**Proteins in formalin-fixed paraffin-embedded human colorectal adenoma tissue archived for 6–9 years (rows 1–260 of 5217)**

Colorectal adenomas are benign glandular tumours of the large-bowel lining and are the usual precursors of colorectal cancer. Tissue taken at diagnosis had been formalin-fixed and paraffin-embedded, as is routine in pathology, and stored for six to nine years. Proteins were then scraped from the slides, extracted and measured by label-free data-independent mass spectrometry, as part of a study testing how well archived specimens of different ages can be profiled.

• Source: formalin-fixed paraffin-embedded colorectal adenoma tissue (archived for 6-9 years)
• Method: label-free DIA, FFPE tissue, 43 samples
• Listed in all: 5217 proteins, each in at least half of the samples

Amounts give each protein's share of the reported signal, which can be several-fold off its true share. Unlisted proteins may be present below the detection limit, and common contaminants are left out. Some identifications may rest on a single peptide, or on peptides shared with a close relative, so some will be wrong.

• H2BC17 Histone H2B type 1-O | 4%
• H2AC4/H2AC25/H2AC6 Histone H2A type 1-B/E | 3.7%
• ACTG1 Actin, cytoplasmic 2 | 3.7%
• H4C1 Histone H4 | 3.5%
• ALB Albumin | 2%
• GAPDH Glyceraldehyde-3-phosphate dehydrogenase | 1.7%
• H3C1/H3-3A/H3C15 Histone H3.1 | 1.6%
• KRT19 Keratin, type I cytoskeletal 19 | 1.6%
• HBA1 Hemoglobin subunit alpha | 1.5%
• KRT8 Keratin, type II cytoskeletal 8 | 1.3%
• KRT18 Keratin, type I cytoskeletal 18 | 1.2%
• HBB Hemoglobin subunit beta | 1%
• H1-4 Histone H1.4 | 1%
• EEF1A1 Elongation factor 1-alpha 1 | 0.96%
• AGR2 Anterior gradient protein 2 homolog | 0.86%
• TUBB4B Tubulin beta-4B chain | 0.77%
• RPS27A Ubiquitin-ribosomal protein eS31 fusion protein | 0.69%
• H3-7 Histone H3-7 | 0.63%
• VIM Vimentin | 0.52%
• H1-5 Histone H1.5 | 0.48%
• PRDX1 Peroxiredoxin-1 | 0.48%
• DEFA1/DEFA3 Neutrophil defensin 1 | 0.47%
• LGALS4 Galectin-4 | 0.47%
• MIF Macrophage migration inhibitory factor | 0.46%
• PDIA3 Protein disulfide-isomerase A3 | 0.46%
• YWHAZ 14-3-3 protein zeta/delta | 0.44%
• PKM Pyruvate kinase PKM | 0.44%
• ATP5F1B ATP synthase F(1) complex subunit beta, mitochondrial | 0.41%
• ANXA2 Annexin A2 | 0.41%
• IGHA2 Immunoglobulin heavy constant alpha 2 (A2m marker) | 0.39%
• PPIA Peptidyl-prolyl cis-trans isomerase A | 0.39%
• LDHA L-lactate dehydrogenase A chain | 0.39%
• S100A6 Protein S100-A6 | 0.38%
• HNRNPA2B1 Heterogeneous nuclear ribonucleoproteins A2/B1 | 0.35%
• LMNA Prelamin-A/C | 0.35%
• TPM1 Tropomyosin alpha-1 chain | 0.35%
• ATP5F1A ATP synthase F(1) complex subunit alpha, mitochondrial | 0.34%
• TUBA1B Tubulin alpha-1B chain | 0.34%
• ACTG2 Actin, gamma-enteric smooth muscle | 0.34%
• PFN1 Profilin-1 | 0.31%
• MYL6 Myosin light polypeptide 6 | 0.31%
• HSP90AA1 Heat shock protein HSP 90-alpha | 0.31%
• IGHA1 Immunoglobulin heavy constant alpha 1 | 0.29%
• FCGBP IgGFc-binding protein | 0.29%
• SELENBP1 Methanethiol oxidase | 0.29%
• CFL1 Cofilin-1 | 0.27%
• PRDX5 Peroxiredoxin-5, mitochondrial | 0.27%
• LGALS3 Galectin-3 | 0.27%
• RPS14 Small ribosomal subunit protein uS11 | 0.27%
• HNRNPK Heterogeneous nuclear ribonucleoprotein K | 0.26%
• H2BC5 Histone H2B type 1-D | 0.25%
• S100P Protein S100-P | 0.24%
• TXN Thioredoxin | 0.24%
• ALDOA Fructose-bisphosphate aldolase A | 0.23%
• HSP90B1 Endoplasmin | 0.23%
• ATP1A1 Sodium/potassium-transporting ATPase subunit alpha-1 | 0.22%
• HSPA8 Heat shock cognate 71 kDa protein | 0.21%
• HSPA5 Endoplasmic reticulum chaperone BiP | 0.21%
• TPI1 Triosephosphate isomerase | 0.2%
• HNRNPC Heterogeneous nuclear ribonucleoproteins C1/C2 | 0.2%
• COL1A1 Collagen alpha-1(I) chain | 0.2%
• HSPD1 60 kDa heat shock protein, mitochondrial | 0.19%
• HSP90AB1 Heat shock protein HSP 90-beta | 0.19%
• MDH2 Malate dehydrogenase, mitochondrial | 0.19%
• RPSA Small ribosomal subunit protein uS2 | 0.19%
• EEF2 Elongation factor 2 | 0.18%
• CLIC1 Chloride intracellular channel protein 1 | 0.18%
• PDIA6 Protein disulfide-isomerase A6 | 0.18%
• TUBB Tubulin beta chain | 0.18%
• SRI Sorcin | 0.17%
• IGHG1 Immunoglobulin heavy constant gamma 1 | 0.17%
• BLTP3A Bridge-like lipid transfer protein family member 3A | 0.16%
• COL1A2 Collagen alpha-2(I) chain | 0.16%
• GSTP1 Glutathione S-transferase P | 0.16%
• S100A11 Protein S100-A11 | 0.16%
• RPL27A Large ribosomal subunit protein uL15 | 0.16%
• HNRNPU Heterogeneous nuclear ribonucleoprotein U | 0.16%
• KRT20 Keratin, type I cytoskeletal 20 | 0.15%
• RPS3 Small ribosomal subunit protein uS3 | 0.15%
• HSPA9 Stress-70 protein, mitochondrial | 0.15%
• RPL8 Large ribosomal subunit protein uL2 | 0.15%
• FAU Ubiquitin-like FUBI-ribosomal protein eS30 fusion protein | 0.15%
• RPL18 Large ribosomal subunit protein eL18 | 0.15%
• ETFB Electron transfer flavoprotein subunit beta | 0.15%
• ANXA5 Annexin A5 | 0.15%
• PHB1 Prohibitin 1 | 0.15%
• TUFM Elongation factor Tu, mitochondrial | 0.14%
• SLC25A3 Solute carrier family 25 member 3 | 0.14%
• HSPE1 10 kDa heat shock protein, mitochondrial | 0.14%
• RPL29 Large ribosomal subunit protein eL29 | 0.14%
• RPS25 Small ribosomal subunit protein eS25 | 0.14%
• LMNB1 Lamin-B1 | 0.14%
• NCL Nucleolin | 0.14%
• RPS9 Small ribosomal subunit protein uS4 | 0.13%
• H2AZ1/H2AZ2 Histone H2A.Z | 0.13%
• HNRNPA1 Heterogeneous nuclear ribonucleoprotein A1 | 0.13%
• IDH1 Isocitrate dehydrogenase [NADP] cytoplasmic | 0.13%
• CLCA1 Calcium-activated chloride channel regulator 1 | 0.13%
• RPS6 Small ribosomal subunit protein eS6 | 0.13%
• RPL22 Large ribosomal subunit protein eL22 | 0.13%
• COX5A Cytochrome c oxidase subunit 5A, mitochondrial | 0.13%
• EFTUD2 116 kDa U5 small nuclear ribonucleoprotein component | 0.13%
• PCBP1 Poly(rC)-binding protein 1 | 0.12%
• TAGLN2 Transgelin-2 | 0.12%
• TTN Titin | 0.12%
• ENO1 Alpha-enolase | 0.12%
• POLA1 DNA polymerase alpha catalytic subunit | 0.12%
• RACK1 Small ribosomal subunit protein RACK1 | 0.12%
• DEFA5 Defensin alpha 5 | 0.12%, found in 33 of 43
• IGHG2 Immunoglobulin heavy constant gamma 2 | 0.12%
• CKB Creatine kinase B-type | 0.12%
• RPL7 Large ribosomal subunit protein uL30 | 0.12%
• RPS13 Small ribosomal subunit protein uS15 | 0.12%
• VCP Transitional endoplasmic reticulum ATPase | 0.11%
• MACROH2A1 Core histone macro-H2A.1 | 0.11%
• IGKC Immunoglobulin kappa constant | 0.11%
• RPS4X Small ribosomal subunit protein eS4, X isoform | 0.11%
• ANXA4 Annexin A4 | 0.11%
• EIF4A1 Eukaryotic initiation factor 4A-I | 0.11%
• DDX5 Probable ATP-dependent RNA helicase DDX5 | 0.11%
• TGFBI Transforming growth factor-beta-induced protein ig-h3 | 0.1%
• SQOR Sulfide:quinone oxidoreductase, mitochondrial | 0.1%
• P4HB Protein disulfide-isomerase | 0.1%
• CEACAM5 Cell adhesion molecule CEACAM5 | 0.1%
• SLC25A4 ADP/ATP translocase 1 | 0.1%
• MYL6B Myosin light chain 6B | 0.1%
• H1-0 Histone H1.0 | 0.1%
• COL6A3 Collagen alpha-3(VI) chain | 0.1%
• MYL12B/MYL12A Myosin regulatory light chain 12B | 0.1%
• CALM1/CALM2/CALM3 Calmodulin-1 | 0.1%
• MYH9 Myosin-9 | 0.1%
• RPL6 Large ribosomal subunit protein eL6 | 0.1%
• PRDX3 Thioredoxin-dependent peroxide reductase, mitochondrial | 0.099%
• CNDP2 Cytosolic non-specific dipeptidase | 0.099%
• NME2 Nucleoside diphosphate kinase B | 0.097%
• ALDH2 Aldehyde dehydrogenase, mitochondrial | 0.095%
• GOT2 Aspartate aminotransferase, mitochondrial | 0.095%
• TPM4 Tropomyosin alpha-4 chain | 0.095%
• TKT Transketolase | 0.094%
• PLEC Plectin | 0.093%
• PRDX6 Peroxiredoxin-6 | 0.093%
• GSN Gelsolin | 0.093%
• RPS2 Small ribosomal subunit protein uS5 | 0.093%
• H2AC21 Histone H2A type 2-B | 0.092%
• PGK1 Phosphoglycerate kinase 1 | 0.092%
• EIF5A Eukaryotic translation initiation factor 5A-1 | 0.092%
• SYNC Syncoilin | 0.092%
• EPX Eosinophil peroxidase | 0.091%
• MGST2 Microsomal glutathione S-transferase 2 | 0.091%
• RPL12 Large ribosomal subunit protein uL11 | 0.091%
• PDIA4 Protein disulfide-isomerase A4 | 0.091%
• LASP1 LIM and SH3 domain protein 1 | 0.089%
• PCBP2 Poly(rC)-binding protein 2 | 0.089%
• GMDS GDP-mannose 4,6 dehydratase | 0.088%
• ARPC4 Actin-related protein 2/3 complex subunit 4 | 0.087%
• RPS18 Small ribosomal subunit protein uS13 | 0.085%
• ATP5F1D ATP synthase F(1) complex subunit delta, mitochondrial | 0.085%
• HNRNPM Heterogeneous nuclear ribonucleoprotein M | 0.085%
• RPL15 Large ribosomal subunit protein eL15 | 0.084%
• TUBB3 Tubulin beta-3 chain | 0.084%
• ATP1B1 Sodium/potassium-transporting ATPase subunit beta-1 | 0.084%
• RPL13 Large ribosomal subunit protein eL13 | 0.083%
• YWHAE 14-3-3 protein epsilon | 0.083%
• MT-CO2 Cytochrome c oxidase subunit 2 | 0.083%
• RPS8 Small ribosomal subunit protein eS8 | 0.083%
• ETHE1 Persulfide dioxygenase ETHE1, mitochondrial | 0.082%
• HBD Hemoglobin subunit delta | 0.081%
• HNRNPAB Heterogeneous nuclear ribonucleoprotein A/B | 0.08%
• RPN1 Dolichyl-diphosphooligosaccharide--protein glycosyltransferase subunit 1 | 0.08%
• ACTN1 Alpha-actinin-1 | 0.079%
• COX6B1 Cytochrome c oxidase subunit 6B1 | 0.079%
• MVP Major vault protein | 0.079%
• FABP1 Fatty acid-binding protein, liver | 0.079%
• IQGAP1 Ras GTPase-activating-like protein IQGAP1 | 0.078%
• CCT8 T-complex protein 1 subunit theta | 0.078%
• IDH2 Isocitrate dehydrogenase [NADP], mitochondrial | 0.078%
• COL6A2 Collagen alpha-2(VI) chain | 0.077%
• CLTC Clathrin heavy chain 1 | 0.077%
• RPL7A Large ribosomal subunit protein eL8 | 0.076%
• UBE2N Ubiquitin-conjugating enzyme E2 N | 0.076%
• PDHA1 Pyruvate dehydrogenase E1 component subunit alpha, somatic form, mitochondrial | 0.076%
• RPS28 Small ribosomal subunit protein eS28 | 0.075%
• HADHB Trifunctional enzyme subunit beta, mitochondrial | 0.075%
• CYCS Cytochrome c | 0.075%
• RPL4 Large ribosomal subunit protein uL4 | 0.074%
• AHCY Adenosylhomocysteinase | 0.074%
• RPS16 Small ribosomal subunit protein uS9 | 0.073%
• GSTO1 Glutathione S-transferase omega-1 | 0.073%
• RPL31 Large ribosomal subunit protein eL31 | 0.072%
• GDI2 Rab GDP dissociation inhibitor beta | 0.072%
• POLR2M DNA-directed RNA polymerase II subunit GRINL1A, isoforms 4/5 | 0.071%, found in 37 of 43
• JCHAIN Immunoglobulin J chain | 0.071%
• WDR1 WD repeat-containing protein 1 | 0.071%
• UBA1 Ubiquitin-like modifier-activating enzyme 1 | 0.071%
• CS Citrate synthase, mitochondrial | 0.071%
• CKAP4 Cytoskeleton-associated protein 4 | 0.07%
• PPA1 Inorganic pyrophosphatase | 0.07%
• UQCRC1 Cytochrome b-c1 complex subunit 1, mitochondrial | 0.069%
• RPL23A Large ribosomal subunit protein uL23 | 0.069%
• SH3BGRL3 SH3 domain-binding glutamic acid-rich-like protein 3 | 0.069%
• TF Serotransferrin | 0.069%
• GANAB Neutral alpha-glucosidase AB | 0.069%
• HNRNPR Heterogeneous nuclear ribonucleoprotein R | 0.069%
• SRSF3 Serine/arginine-rich splicing factor 3 | 0.069%
• TMPO Thymopoietin | 0.069%
• HMGCS2 Hydroxymethylglutaryl-CoA synthase, mitochondrial | 0.068%
• ACTN4 Alpha-actinin-4 | 0.068%
• TXNDC5 Thioredoxin domain-containing protein 5 | 0.068%
• MDH1 Malate dehydrogenase, cytoplasmic | 0.068%
• FUBP1 Far upstream element-binding protein 1 | 0.067%
• TST Thiosulfate sulfurtransferase | 0.067%
• NACA4P Putative nascent polypeptide-associated complex subunit alpha-like protein | 0.067%
• PCF11 Pre-mRNA cleavage complex 2 protein Pcf11 | 0.067%
• CCT3 T-complex protein 1 subunit gamma | 0.066%
• PIGR Polymeric immunoglobulin receptor | 0.066%
• RAI14 Ankycorbin | 0.066%, found in 36 of 43
• RPL11 Large ribosomal subunit protein uL5 | 0.065%
• PEBP1 Phosphatidylethanolamine-binding protein 1 | 0.065%
• RPL35 Large ribosomal subunit protein uL29 | 0.064%
• PDLIM1 PDZ and LIM domain protein 1 | 0.064%
• NPM1 Nucleophosmin | 0.064%
• TAF15 TATA-binding protein-associated factor 2N | 0.064%
• SLC12A2 Solute carrier family 12 member 2 | 0.064%
• AK2 Adenylate kinase 2, mitochondrial | 0.064%
• PYGB Glycogen phosphorylase, brain form | 0.064%
• UQCRFS1 Cytochrome b-c1 complex subunit Rieske, mitochondrial | 0.063%
• GPA33 Cell surface A33 antigen | 0.063%
• MUC2 Mucin-2 | 0.063%
• LYZ Lysozyme C | 0.062%
• DDOST Dolichyl-diphosphooligosaccharide--protein glycosyltransferase 48 kDa subunit | 0.062%
• COL3A1 Collagen alpha-1(III) chain | 0.061%
• AKR1A1 Aldo-keto reductase family 1 member A1 | 0.061%
• HSPA1A/HSPA1B Heat shock 70 kDa protein 1A | 0.06%
• SPTAN1 Spectrin alpha chain, non-erythrocytic 1 | 0.06%
• CAPZA2 F-actin-capping protein subunit alpha-2 | 0.06%
• PA2G4 Proliferation-associated protein 2G4 | 0.06%
• FLNA Filamin-A | 0.059%
• ARF3/ARF1 ADP-ribosylation factor 3 | 0.059%
• RPS20 Small ribosomal subunit protein uS10 | 0.059%
• DSP Desmoplakin | 0.059%
• CALR Calreticulin | 0.059%
• CKMT1A Creatine kinase U-type, mitochondrial | 0.058%
• YWHAB 14-3-3 protein beta/alpha | 0.058%
• GPI Glucose-6-phosphate isomerase | 0.058%
• TALDO1 Transaldolase | 0.058%
• PCK2 Phosphoenolpyruvate carboxykinase [GTP], mitochondrial | 0.058%
• MYH14 Myosin-14 | 0.058%
• RPS26 Small ribosomal subunit protein eS26 | 0.058%
• POF1B Protein POF1B | 0.058%
• PRDX2 Peroxiredoxin-2 | 0.057%
• CDH1 Cadherin-1 | 0.057%
• IGKV3-7/IGKV3D-7/IGKV3-15 Probable non-functional immunoglobulin kappa variable 3-7 | 0.057%
• COX4I1 Cytochrome c oxidase subunit 4 isoform 1, mitochondrial | 0.057%
• DECR1 2,4-dienoyl-CoA reductase [(3E)-enoyl-CoA-producing], mitochondrial | 0.057%
• PABPC1 Polyadenylate-binding protein 1 | 0.057%
• RAN GTP-binding nuclear protein Ran | 0.056%
• LDHB L-lactate dehydrogenase B chain | 0.056%
• CDH17 Cadherin-17 | 0.056%
• IPO4 Importin-4 | 0.056%
• TUBA4A Tubulin alpha-4A chain | 0.056%

Histones, actin and the simple-epithelial keratins KRT8, KRT18 and KRT19 lead the list, together with intestinal markers such as AGR2, galectin-4 and the mucus-associated FCGBP. IgA heavy chains point to plasma cells in the mucosa, and defensins to neutrophils. Albumin and haemoglobin are among the most abundant proteins, so blood and plasma within the tissue contribute noticeably.